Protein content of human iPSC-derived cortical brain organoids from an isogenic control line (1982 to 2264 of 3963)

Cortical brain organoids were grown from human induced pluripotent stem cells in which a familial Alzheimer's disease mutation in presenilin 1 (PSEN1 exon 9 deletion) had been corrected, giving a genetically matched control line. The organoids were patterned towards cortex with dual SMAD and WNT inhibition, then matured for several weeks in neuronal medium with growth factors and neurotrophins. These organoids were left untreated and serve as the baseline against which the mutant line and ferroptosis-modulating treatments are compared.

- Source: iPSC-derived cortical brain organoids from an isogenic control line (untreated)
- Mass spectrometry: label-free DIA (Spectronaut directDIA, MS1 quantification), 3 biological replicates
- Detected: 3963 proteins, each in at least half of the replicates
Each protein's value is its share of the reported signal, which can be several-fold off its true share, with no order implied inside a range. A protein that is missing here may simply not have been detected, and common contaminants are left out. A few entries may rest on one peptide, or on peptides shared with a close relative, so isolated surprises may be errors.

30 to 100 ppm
symbol	protein name
ABR	Active breakpoint cluster region-related protein
ACAA1	3-ketoacyl-CoA thiolase, peroxisomal
ACYP1	Acylphosphatase-1
ADRM1	Proteasomal ubiquitin receptor ADRM1
AGPAT5	1-acyl-sn-glycerol-3-phosphate acyltransferase epsilon
AGPS	Alkyldihydroxyacetonephosphate synthase, peroxisomal
AIMP1	Aminoacyl tRNA synthase complex-interacting multifunctional protein 1
ALCAM	CD166 antigen
ALDH1B1	Aldehyde dehydrogenase X, mitochondrial
ALG5	Dolichyl-phosphate beta-glucosyltransferase
AMPD2	AMP deaminase 2
AMPH	Amphiphysin
AP1S2	AP-1 complex subunit sigma-2
AP3B1	AP-3 complex subunit beta-1
AP3B2	AP-3 complex subunit beta-2
APCS	Serum amyloid P-component
APPL1	DCC-interacting protein 13-alpha
APRT	Adenine phosphoribosyltransferase
ARAF	Serine/threonine-protein kinase A-Raf
ARAP1	Arf-GAP with Rho-GAP domain, ANK repeat and PH domain-containing protein 1
ARHGAP35	Rho GTPase-activating protein 35
ARHGEF12	Rho guanine nucleotide exchange factor 12
ARHGEF7	Rho guanine nucleotide exchange factor 7
ATG3	Ubiquitin-like-conjugating enzyme ATG3
ATM	Serine-protein kinase ATM
ATOX1	Copper transport protein ATOX1
ATP6AP2	Renin receptor
ATP6V1H	V-type proton ATPase subunit H
BAG6	Large proline-rich protein BAG6
BCAN	Brevican core protein
BLVRA	Biliverdin reductase A
BPHL	Serine hydrolase BPHL
C1QTNF5	Complement C1q tumor necrosis factor-related protein 5
C4BPA	C4b-binding protein alpha chain
CADM3	Cell adhesion molecule 3
CALB2	Calretinin
CAMK2G	Calcium/calmodulin-dependent protein kinase type II subunit gamma
CAPN5	Calpain-5
CD44	CD44 antigen
CDC34	Ubiquitin-conjugating enzyme E2 R1
CDK5RAP3	CDK5 regulatory subunit-associated protein 3
CELF2	CUGBP Elav-like family member 2
CERS6	Ceramide synthase 6
CKMT1A	Creatine kinase U-type, mitochondrial
CLASP2	CLIP-associating protein 2
CLIP2	CAP-Gly domain-containing linker protein 2
CNPY2	Protein canopy homolog 2
COASY	Bifunctional coenzyme A synthase
COL6A3	Collagen alpha-3(VI) chain
COPG1	Coatomer subunit gamma-1
COPS7A	COP9 signalosome complex subunit 7a
CORO2B	Coronin-2B
CORO7	Coronin-7
CSK	Tyrosine-protein kinase CSK
CSTF3	Cleavage stimulation factor subunit 3
CTTN	Src substrate cortactin
CUL5	Cullin-5
CYB5R1	NADH-cytochrome b5 reductase 1
CYFIP1	Cytoplasmic FMR1-interacting protein 1
CYRIA	CYFIP-related Rac1 interactor A
CYTH1/CYTH2	Cytohesin-1
DCAKD	Dephospho-CoA kinase domain-containing protein
DCPS	m7GpppX diphosphatase
DLGAP4	Disks large-associated protein 4
DNAJC3	DnaJ homolog subfamily C member 3
DNPEP	Aspartyl aminopeptidase
DPCD	Protein DPCD
DPM1	Dolichol-phosphate mannosyltransferase subunit 1
DPP6	A-type potassium channel modulatory protein DPP6
DTYMK	Thymidylate kinase
EBF3	Transcription factor COE3
EBNA1BP2	Probable rRNA-processing protein EBP2
EEA1	Early endosome antigen 1
EHD3	EH domain-containing protein 3
EIF2B1	Translation initiation factor eIF2B subunit alpha
EIF3G	Eukaryotic translation initiation factor 3 subunit G
EIF4G1	Eukaryotic translation initiation factor 4 gamma 1
EIF4G3	Eukaryotic translation initiation factor 4 gamma 3
ELP1	Elongator complex protein 1
EMC3	ER membrane protein complex subunit 3
EPB41L3	Band 4.1-like protein 3
EPS15L1	Epidermal growth factor receptor substrate 15-like 1
ERG28	Ergosterol biosynthetic protein 28 homolog
ETHE1	Persulfide dioxygenase ETHE1, mitochondrial
EXOC1	Exocyst complex component 1
EXOC2	Exocyst complex component 2
EXOC3	Exocyst complex component 3
FAM210A	Protein FAM210A
FN3KRP	Ketosamine-3-kinase
FNTA	Protein farnesyltransferase/geranylgeranyltransferase type-1 subunit alpha
FOXK1	Forkhead box protein K1
FTO	Alpha-ketoglutarate-dependent dioxygenase FTO
FUT8	Alpha-(1,6)-fucosyltransferase
G6PC3	Glucose-6-phosphatase 3
GALNT16	Polypeptide N-acetylgalactosaminyltransferase 16
GALNT2	Polypeptide N-acetylgalactosaminyltransferase 2
GGCT	Gamma-glutamylcyclotransferase
GK/GK3	Glycerol kinase
GMDS	GDP-mannose 4,6 dehydratase
GNE	Bifunctional UDP-N-acetylglucosamine 2-epimerase/N-acetylmannosamine kinase
HAGH	Hydroxyacylglutathione hydrolase, mitochondrial
HIBCH	3-hydroxyisobutyryl-CoA hydrolase, mitochondrial
HINT2	Adenosine 5'-monophosphoramidase HINT2
HLA-A	HLA class I histocompatibility antigen, A alpha chain
HPF1	Histone PARylation factor 1
HTATSF1	17S U2 SnRNP complex component HTATSF1
HTRA2	Serine protease HTRA2, mitochondrial
IGSF8	Immunoglobulin superfamily member 8
INPP5K	Inositol polyphosphate 5-phosphatase K
IPO9	Importin-9
ISOC2	Isochorismatase domain-containing protein 2
ITGB1	Integrin beta-1
ITPA	Inosine triphosphate pyrophosphatase
KLC4	Kinesin light chain 4
KPNA3	Importin subunit alpha-4
KRT7	Keratin, type II cytoskeletal 7
KYAT3	Kynurenine--oxoglutarate transaminase 3
LARP1	La-related protein 1
LARS2	Leucine--tRNA ligase, mitochondrial
LAS1L	Ribosomal biogenesis protein LAS1L
LDB1	LIM domain-binding protein 1
LIN7C	Protein lin-7 homolog C
LIPA	Lysosomal acid lipase/cholesteryl ester hydrolase
LPL	Lipoprotein lipase
LRCH2	Leucine-rich repeat and calponin homology domain-containing protein 2
LRRC57	Leucine-rich repeat-containing protein 57
LSM14B	Protein LSM14 homolog B
LSM2	U6 snRNA-associated Sm-like protein LSm2
LZTFL1	Leucine zipper transcription factor-like protein 1
MACROD1	ADP-ribose glycohydrolase MACROD1
MAOA	Amine oxidase [flavin-containing] A
MAP6	Microtubule-associated protein 6
MAPK10	Mitogen-activated protein kinase 10
MARCHF5	E3 ubiquitin-protein ligase MARCHF5
MARCKS	Myristoylated alanine-rich C-kinase substrate
MCM3	DNA replication licensing factor MCM3
MCM4	DNA replication licensing factor MCM4
MCM6	DNA replication licensing factor MCM6
MEX3A	RNA-binding protein MEX3A
MMGT1	ER membrane protein complex subunit 5
MOB4	MOB-like protein phocein
MPC2	Mitochondrial pyruvate carrier 2
MPST	3-mercaptopyruvate sulfurtransferase
MRPS23	Small ribosomal subunit protein mS23
MTMR10	Myotubularin-related protein 10
MTREX	Exosome RNA helicase MTR4
MVB12B	Multivesicular body subunit 12B
MYBBP1A	Myb-binding protein 1A
NAA10	N-alpha-acetyltransferase 10
NAPG	Gamma-soluble NSF attachment protein
NAXD	ATP-dependent (S)-NAD(P)H-hydrate dehydratase
NCAN	Neurocan core protein
NCBP2	Nuclear cap-binding protein subunit 2
NCLN	BOS complex subunit NCLN
NDUFB5	NADH dehydrogenase [ubiquinone] 1 beta subcomplex subunit 5, mitochondrial
NDUFB6	NADH dehydrogenase [ubiquinone] 1 beta subcomplex subunit 6
NFIA	Nuclear factor 1 A-type
NFIB	Nuclear factor 1 B-type
NIF3L1	NIF3-like protein 1
NOMO3/NOMO1/NOMO2	BOS complex subunit NOMO3
NQO1	NAD(P)H dehydrogenase [quinone] 1
NR2F1	COUP transcription factor 1
NSDHL	Sterol-4-alpha-carboxylate 3-dehydrogenase, decarboxylating
NT5C2	Cytosolic purine 5'-nucleotidase
NUDCD1	NudC domain-containing protein 1
NUDCD3	NudC domain-containing protein 3
NUDT16	U8 snoRNA-decapping enzyme
NUDT4	Diphosphoinositol polyphosphate phosphohydrolase 2
NUDT5	ADP-sugar pyrophosphatase
NUP160	Nuclear pore complex protein Nup160
NUP214	Nuclear pore complex protein Nup214
OGT	UDP-N-acetylglucosamine--peptide N-acetylglucosaminyltransferase 110 kDa subunit
OPA3	Optic atrophy 3 protein
OSBP	Oxysterol-binding protein 1
PALM	Paralemmin-1
PAPSS1	Bifunctional 3'-phosphoadenosine 5'-phosphosulfate synthase 1
PDCD10	Programmed cell death protein 10
PDE12	2',5'-phosphodiesterase 12
PDE1B	Dual specificity calcium/calmodulin-dependent 3',5'-cyclic nucleotide phosphodiesterase 1B
PFDN5	Prefoldin subunit 5
PGP	Glycerol-3-phosphate phosphatase
PICALM	Phosphatidylinositol-binding clathrin assembly protein
PIGK	GPI-anchor transamidase
PIGT	GPI-anchor transamidase component PIGT
PIP4K2A	Phosphatidylinositol 5-phosphate 4-kinase type-2 alpha
PIP4K2C	Phosphatidylinositol 5-phosphate 4-kinase type-2 gamma
PITPNB	Phosphatidylinositol transfer protein beta isoform
PMPCB	Mitochondrial-processing peptidase subunit beta
PNPLA8	Calcium-independent phospholipase A2-gamma
PNPO	Pyridoxine-5'-phosphate oxidase
POLG	DNA polymerase subunit gamma-1
POLR2B	DNA-directed RNA polymerase II subunit RPB2
POLR2E	DNA-directed RNA polymerases I, II, and III subunit RPABC1
POMK	Protein O-mannose kinase
PPP3CC	Serine/threonine-protein phosphatase 2B catalytic subunit gamma isoform
PPP4C	Serine/threonine-protein phosphatase 4 catalytic subunit
PRKCB	Protein kinase C beta type
PRPF4	U4/U6 small nuclear ribonucleoprotein Prp4
PSME2	Proteasome activator complex subunit 2
PTGES2	Prostaglandin E synthase 2
PTGFRN	Prostaglandin F2 receptor negative regulator
PTGR2	Prostaglandin reductase 2
PTPN1	Tyrosine-protein phosphatase non-receptor type 1
PURB	Transcriptional regulator protein Pur-beta
PYCR2	Pyrroline-5-carboxylate reductase 2
RAB33B	Ras-related protein Rab-33B
RAB3GAP2	Rab3 GTPase-activating protein non-catalytic subunit
RAB4B	Ras-related protein Rab-4B
RAB8A	Ras-related protein Rab-8A
RAB9A	Ras-related protein Rab-9A
RAB9B	Ras-related protein Rab-9B
RABGAP1	Rab GTPase-activating protein 1
RABGGTB	Geranylgeranyl transferase type-2 subunit beta
RAD23A	UV excision repair protein RAD23 homolog A
RBM15	RNA-binding protein 15
RIDA	2-iminobutanoate/2-iminopropanoate deaminase
RIMOC1	RAB7A-interacting MON1-CCZ1 complex subunit 1
RMDN3	Regulator of microtubule dynamics protein 3
RPRD1A	Regulation of nuclear pre-mRNA domain-containing protein 1A
RPS15	Small ribosomal subunit protein uS19
RPS5	Small ribosomal subunit protein uS7
RRS1	Ribosome biogenesis regulatory protein homolog
RTCA	RNA 3'-terminal phosphate cyclase
S100A11	Protein S100-A11
S100A4	Protein S100-A4
SACM1L	Phosphatidylinositol-3-phosphatase SAC1
SCAF4	SR-related and CTD-associated factor 4
SCRIB	Protein scribble homolog
SEC16A	Protein transport protein Sec16A
SERINC1	Serine incorporator 1
SERPING1	Plasma protease C1 inhibitor
SF3B4	Splicing factor 3B subunit 4
SH3GLB2	Endophilin-B2
SIN3A	Paired amphipathic helix protein Sin3a
SIRT2	NAD-dependent protein deacetylase sirtuin-2
SMC4	Structural maintenance of chromosomes protein 4
SMCHD1	Structural maintenance of chromosomes flexible hinge domain-containing protein 1
SMYD5	Protein-lysine N-trimethyltransferase SMYD5
SNX27	Sorting nexin-27
SPART	Spartin
SRPRB	Signal recognition particle receptor subunit beta
SRSF11	Serine/arginine-rich splicing factor 11
STAT1	Signal transducer and activator of transcription 1-alpha/beta
STAU1	Double-stranded RNA-binding protein Staufen homolog 1
SYN3	Synapsin-3
SYVN1	E3 ubiquitin-protein ligase synoviolin
TATDN1	Deoxyribonuclease TATDN1
TBC1D13	TBC1 domain family member 13
TBC1D15	TBC1 domain family member 15
TBC1D17	TBC1 domain family member 17
TCEA1	Transcription elongation factor A protein 1
TEX10	Testis-expressed protein 10
THUMPD1	THUMP domain-containing protein 1
TLN1	Talin-1
TM9SF2	Transmembrane 9 superfamily member 2
TMCO1	Calcium load-activated calcium channel
TMEM165	Putative divalent cation/proton antiporter TMEM165
TMEM231	Transmembrane protein 231
TNPO3	Transportin-3
TOLLIP	Toll-interacting protein
TRAM1	Translocating chain-associated membrane protein 1
TRIM3	Tripartite motif-containing protein 3
TRIM9	E3 ubiquitin-protein ligase TRIM9
TRMT112	Multifunctional methyltransferase subunit TRM112-like protein
TSC2	Tuberin
TST	Thiosulfate sulfurtransferase
TXNDC9	Thioredoxin domain-containing protein 9
U2AF1	Splicing factor U2AF 35 kDa subunit
UBA5	Ubiquitin-like modifier-activating enzyme 5
UBAP2L	Ubiquitin-associated protein 2-like
UBE4A	Ubiquitin conjugation factor E4 A
UBR4	E3 ubiquitin-protein ligase UBR4
UCHL3	Ubiquitin carboxyl-terminal hydrolase isozyme L3
UFL1	E3 UFM1-protein ligase 1
USP47	Ubiquitin carboxyl-terminal hydrolase 47
VRK1	Serine/threonine-protein kinase VRK1
WDR44	WD repeat-containing protein 44
WDR47	WD repeat-containing protein 47
WNT3	Proto-oncogene Wnt-3
WRNIP1	ATPase WRNIP1
YIF1A	Protein YIF1A
ZMPSTE24	CAAX prenyl protease 1 homolog
ZNF22	Zinc finger protein 22